HYOU1 Hypoxia up-regulated 1, Macaca fascicularis

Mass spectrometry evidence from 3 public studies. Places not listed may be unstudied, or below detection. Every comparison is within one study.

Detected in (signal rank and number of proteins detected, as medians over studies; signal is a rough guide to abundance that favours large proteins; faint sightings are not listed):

cerebral cortex; rank 620 of 5300 (1 study)
spinal cord; rank 780 of 5200 (1 study)
cerebrospinal fluid; rank 420 of 640 (1 study)

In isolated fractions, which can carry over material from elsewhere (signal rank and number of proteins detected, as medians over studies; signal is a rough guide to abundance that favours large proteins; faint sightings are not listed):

cerebral cortex, synaptosomes; rank 360 of 7900 (1 study)